== Rattus norvegicus Mrpl2, Large ribosomal subunit protein uL2m [Q498T4] ==

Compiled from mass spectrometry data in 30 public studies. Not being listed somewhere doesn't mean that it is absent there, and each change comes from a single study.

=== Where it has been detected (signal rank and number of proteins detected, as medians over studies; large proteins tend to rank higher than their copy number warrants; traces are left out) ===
left ventricle [no. 1500 of 5400 (1 study)]
atrial cardiomyocytes [no. 1400 of 4400 (1 study)]
kidney tubules [no. 1600 of 5900 (1 study)]
right ventricle [no. 1700 of 5300 (1 study)]
skeletal muscle [no. 1500 of 3400 (1 study)]
kidney [no. 2300 of 7300 (3 studies, 1700 to 4000)]
glomerulus [no. 2200 of 6200 (1 study)]
heart left ventricle [no. 1700 of 3600 (2 studies)]
heart [no. 1900 of 4500 (6 studies, 1600 to 2200)]
right atrium [no. 2200 of 5700 (1 study)]
INS-1 832/13 cells [no. 1700 of 3200 (1 study)]
heart ventricle [no. 1500 of 2100 (1 study)]
NR8383 cells [no. 2500 of 6000 (1 study)]
left atrium [no. 2500 of 5600 (1 study)]
primitive heart tube [no. 2800 of 7100 (1 study)]
cardiomyocytes [no. 2500 of 5500 (1 study)]
heart primordium [no. 2900 of 7200 (1 study)]
spinal cord [no. 2800 of 6600 (3 studies, 2300 to 4400)]
testis [no. 2600 of 5600 (1 study)]
INS-1 cells [no. 2600 of 5000 (1 study)]
liver [no. 2700 of 5600 (2 studies, 2700 to 2800)]
INS-1E cells [no. 4300 of 10000 (1 study)]
bone marrow mesenchymal stromal cells [no. 3700 of 7300 (1 study)]
cultured neuronal cells [no. 3800 of 6300 (1 study)]
hippocampus [no. 4500 of 8900 (2 studies, 3900 to 5200)]
neurointermediate lobe of pituitary [no. 4300 of 7800 (1 study)]

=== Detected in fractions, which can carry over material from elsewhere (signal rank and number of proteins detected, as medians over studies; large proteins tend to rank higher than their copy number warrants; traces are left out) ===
L6 myoblasts, membranes [no. 1800 of 6200 (1 study)]
INS-1E cells, membranes [no. 2600 of 9300 (1 study)]

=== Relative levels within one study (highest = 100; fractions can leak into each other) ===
left ventricle 100, right ventricle 75, right atrium 46, left atrium 39
kidney 100, skeletal muscle 94, testis 51, lung 26
fractions of INS-1E cells: membranes 100, whole 48, nucleus 41

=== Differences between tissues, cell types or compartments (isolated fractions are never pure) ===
membrane fraction vs total lysate, in Rattus norvegicus INS-1E cells: 1.7-fold higher (n=3)
left atrium vs left ventricle, in heart tissue of rats: 2.5-fold lower (n=3)
lung vs kidney, in Rattus norvegicus: 4-fold lower (n=4)
right atrium vs right ventricle, in heart tissue of rats: 1.6-fold lower (n=3)
testis vs kidney, in Rattus norvegicus: 1.8-fold lower (n=4)